**Free fatty acids and lipid mediators in adult Drosophila melanogaster heads**

Heads of adult control flies were analysed by reversed-phase LC-MS in negative ion mode, which captures free fatty acids, oxidised fatty acids and related small lipids. The flies serve as the reference genotype in a Parkinson's disease model built on neuronal human alpha-synuclein and glial gene knockdown.

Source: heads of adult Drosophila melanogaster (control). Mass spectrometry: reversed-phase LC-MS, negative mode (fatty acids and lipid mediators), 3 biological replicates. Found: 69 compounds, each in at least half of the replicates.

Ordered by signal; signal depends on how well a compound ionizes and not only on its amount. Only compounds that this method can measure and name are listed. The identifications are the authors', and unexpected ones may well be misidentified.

- Linoleic acid
- Palmitic acid
- Palmitoleic acid
- Oleic acid
- Stearic acid
- alpha-Linolenic acid
- Myristic acid
- 4-Hydroxyphenylacetic acid
- Hexose
- FA 17:1
- Myristoleic acid
- Margaric acid
- Lauric acid
- Pentadecanoic acid
- Arachidic acid
- 2-Hydroxymyristic acid
- Eicosenoic acid
- FA 20:2
- Adrenic acid
- FA 19:1
- Eicosanedioic acid
- Erucic acid
- 3-Hydroxyhexanoic acid
- 3-Oxooctadecanoic acid
- Juniperic acid
- 17-Methyloctadecanoic acid
- Dodecanedioic acid
- Ribothymidine
- 2-Hydroxyoleic acid
- PGF2alpha
- Azelaic acid
- 13-HODE
- Nonadecanoic acid
- Tetradecanedioic acid
- Undecanedioic acid
- 14,15-DiHETE
- N-Formylmethionine
- 10-Pentadecenoic acid
- Sebacic acid
- 9-cis-Retinoic acid
- Palmitoylethanolamide
- 11-Methyllauric acid
- 12,13-DiHOME
- CAR 14:0
- 8,15-DiHETE
- Phenyllactic acid
- Arachidonic acid
- 2-Hydroxypalmitic acid
- Hexadecanedioic acid
- 2-Hydroxystearic acid
- FA 24:1
- Phytanic acid
- Tridecylic acid
- 9,10-DiHOME
- Capric acid
- 5-Dodecenoic acid
- Eicosatrienoic acid
- EPA
- Levulinic acid
- 14-Pentadecenoic acid
- 3-Decenoic acid
- 3-Hydroxydecanoic acid
- N-Acetylalanine
- 13-HpODE
- 2-Aminooctanoic acid
- 3-Methyladipic acid
- 3-Hydroxyoctanoic acid
- 2-Hydroxyoctanoic acid
- N-Acetyltyrosine

Common C16 and C18 fatty acids dominate, and palmitoleic acid is unusually prominent, as is typical of Drosophila. Flies cannot make linoleic or alpha-linolenic acid themselves, so these reflect the diet. Some low-level matches, such as C20 eicosanoids, may be uncertain assignments in an insect that carries very little arachidonic acid.